# Liver proteome of microbiota-colonized versus germ-free mice fed high-oleic safflower oil

Livers of mice with a gut microbiota were compared with those of germ-free mice, all fed a diet with high-oleic safflower oil as the fat source. This oil is rich in the monounsaturated oleic acid and supplies little polyunsaturated fat. The study asks whether microbes promote liver inflammation when protective polyunsaturated fats are scarce.

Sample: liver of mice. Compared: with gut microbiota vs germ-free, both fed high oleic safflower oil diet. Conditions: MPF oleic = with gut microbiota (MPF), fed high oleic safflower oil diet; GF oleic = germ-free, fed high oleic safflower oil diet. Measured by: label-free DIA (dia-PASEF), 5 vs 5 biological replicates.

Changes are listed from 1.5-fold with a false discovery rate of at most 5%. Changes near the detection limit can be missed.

Of 6412 proteins tested, 40 were higher and 14 lower in “MPF oleic” than in “GF oleic”.

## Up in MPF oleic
gene	description	factor	replicates agreeing
S100a9	Protein S100-A9	3.4x	5/5
Gsta2	Glutathione S-transferase A2	2.6x	5/5
Gstm3	Glutathione S-transferase Mu 3	2.6x	5/5
Hspb1	Heat shock protein beta-1	2.6x	5/5
Osbpl3	Oxysterol-binding protein-related protein 3	2.4x	5/5
Ngp	Neutrophilic granule protein	2.4x	5/5
Ftl1	Ferritin light chain 1	2.3x	5/5
Capg	Macrophage-capping protein	2.3x	5/5
Ccnt1	Cyclin-T1	2.2x	5/5
Acyp2	Acylphosphatase-2	2.1x	5/5
Srxn1	Sulfiredoxin-1	2.1x	5/5
Ret	Proto-oncogene tyrosine-protein kinase receptor Ret	2.1x	5/5
Pfn2	Profilin-2	2x	5/5
Pdlim2	PDZ and LIM domain protein 2	2x	5/5
Phospho1	Phosphoethanolamine/phosphocholine phosphatase	1.9x	5/5
Plin2	Perilipin-2	1.8x	5/5
Rps28	Small ribosomal subunit protein eS28	1.8x	5/5
Nectin3	Nectin-3	1.8x	5/5
Dad1	Dolichyl-diphosphooligosaccharide--protein glycosyltransferase subunit DAD1	1.8x	5/5
Lcn2	Neutrophil gelatinase-associated lipocalin	1.8x	5/5
Anxa5	Annexin A5	1.7x	5/5
Lyz2	Lysozyme C-2	1.7x	5/5
Col3a1	Collagen alpha-1(III) chain	1.7x	5/5
Atp5f1e	ATP synthase F(1) complex subunit epsilon, mitochondrial	1.7x	5/5
Htatip2	Protein HTATIP2	1.7x	5/5
Hsd17b6	17-beta-hydroxysteroid dehydrogenase type 6	1.7x	5/5
Blvrb	Flavin reductase (NADPH)	1.6x	5/5
Gstm1	Glutathione S-transferase Mu 1	1.6x	5/5
Mme	Neprilysin	1.6x	5/5
Cryl1	Lambda-crystallin homolog	1.6x	5/5
Sh3bgrl2	SH3 domain-binding glutamic acid-rich-like protein 2	1.6x	5/5
Mvp	Major vault protein	1.5x	5/5
Fabp2	Fatty acid-binding protein, intestinal	1.5x	5/5
Cltb	Clathrin light chain B	1.5x	5/5
Trex1	Three-prime repair exonuclease 1	1.5x	5/5
Lgals3bp	Galectin-3-binding protein	1.5x	5/5
Abhd5	1-acylglycerol-3-phosphate O-acyltransferase ABHD5	1.5x	5/5
Gstm4	Glutathione S-transferase Mu 4	1.5x	5/5
Nqo1	NAD(P)H dehydrogenase [quinone] 1	1.5x	5/5
Ugdh	UDP-glucose 6-dehydrogenase	1.5x	5/5

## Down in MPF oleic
gene	name	factor	replicates agreeing
Serpina1e	Alpha-1-antitrypsin 1-5	2.7x	5/5
Mt2	Metallothionein-2	2.6x	5/5
Mt1	Metallothionein-1	2.6x	5/5
Txndc11	Thioredoxin domain-containing protein 11	1.9x	5/5
Upb1	Beta-ureidopropionase	1.9x	5/5
Upp2	Uridine phosphorylase 2	1.9x	4/4
Lad1	Ladinin-1	1.8x	5/5
Coq4	Ubiquinone biosynthesis protein COQ4 homolog, mitochondrial	1.8x	5/5
Hemk1	MTRF1L release factor glutamine methyltransferase	1.7x	5/5
Coil	Coilin	1.6x	5/5
Mrpl16	Large ribosomal subunit protein uL16m	1.5x	5/5
Ca14	Carbonic anhydrase 14	1.5x	5/5
Naaa	N-acylethanolamine-hydrolyzing acid amidase	1.5x	5/5
Micos10	MICOS complex subunit Mic10	1.5x	5/5

Colonized livers show more of the neutrophil proteins S100a9, Ngp, Lcn2 and lysozyme, which suggests immune-cell infiltration. They also show more of the Nrf2-target antioxidant enzymes Nqo1, Srxn1, Gsta2 and Gstm3. Metallothioneins 1 and 2 are lower, and part of the change may reflect a shift in cell composition and not only hepatocyte regulation.